# Polar metabolites in human blood plasma from euploid controls, negative-ion LC-MS

EDTA plasma was collected from people without Down syndrome who served as controls in a large cohort study of trisomy 21. Polar metabolites were extracted with cold organic solvent and measured by reversed-phase liquid chromatography with high-resolution mass spectrometry in negative ion mode.

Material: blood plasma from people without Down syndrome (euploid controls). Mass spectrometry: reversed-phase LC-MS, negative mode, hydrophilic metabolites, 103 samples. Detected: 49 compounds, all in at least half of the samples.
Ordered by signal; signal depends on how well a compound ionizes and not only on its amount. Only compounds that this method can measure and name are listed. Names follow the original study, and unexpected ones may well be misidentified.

Lactic acid; Glucose; Citric acid; Phosphate; Myristic acid; UDP; Aspartic acid; 5,6-Dihydrothymine; Pyruvic acid; Thymidine; IDP; Caproic acid; Pelargonic acid.
Mannitol; Lauric acid; Dehydroascorbic acid; Malic acid; Capric acid; Rhamnose; FA 20:4; Arabinose or Ribose; Caprylic acid; Heptanoic acid; Succinic acid; 2-Oxoglutaric acid; Fumaric acid.
Adenine; UMP; Ascorbic acid; gamma-Glutamylglutamine; 2-Oxoglutaramic acid; Dihomo-gamma-linolenic acid; S-Adenosylhomocysteine: detected in 101 of 103; Hexose phosphate; 4-Pyridoxic acid; N-Acetylneuraminic acid; FA 14:1; Arabitol; Quinolinic acid.
Docosapentaenoic acid; 6-Phosphogluconolactone; EPA; Oxaloacetic acid; Maltose: detected in 102 of 103; Pyrophosphate; Pyridoxamine 5'-phosphate: detected in 102 of 103; Glycerol 3-phosphate: detected in 102 of 103; 5'-Phosphoribosyl-N-formylglycinamide: detected in 75 of 103; Pyridoxal: detected in 101 of 103.

Lactate, glucose, citrate and inorganic phosphate give some of the strongest signals, along with pyruvate. Negative-mode signal favours acidic compounds, so peak areas reflect ionization efficiency as well as abundance and are not comparable between different metabolites.